Title: Hypsibius exemplaris Tropomyosin (BV898_10871) [A0A1W0WIG1]

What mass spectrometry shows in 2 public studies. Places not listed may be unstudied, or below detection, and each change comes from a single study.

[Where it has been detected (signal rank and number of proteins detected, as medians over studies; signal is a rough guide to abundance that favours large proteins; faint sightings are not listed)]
- whole organism | rank 8 of 2700 (1 study)
- whole body | rank 28 of 2000 (1 study)

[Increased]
- 500 Gy gamma irradiation with 18 h recovery vs untreated [whole adult Hypsibius exemplaris tardigrades]: 1.6× (n=3)